Title: LOC101262737, DUF642 domain-containing protein in Solanum lycopersicum

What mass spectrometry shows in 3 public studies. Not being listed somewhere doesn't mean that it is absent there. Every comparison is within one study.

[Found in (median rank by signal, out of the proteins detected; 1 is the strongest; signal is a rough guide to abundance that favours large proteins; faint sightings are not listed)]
- leaf; #33 of 2100 (1 study)

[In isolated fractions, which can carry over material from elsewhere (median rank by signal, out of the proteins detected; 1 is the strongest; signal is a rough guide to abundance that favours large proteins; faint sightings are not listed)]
- leaf, apoplast; #23 of 520 (1 study)
- phloem exudate; #110 of 1900 (1 study)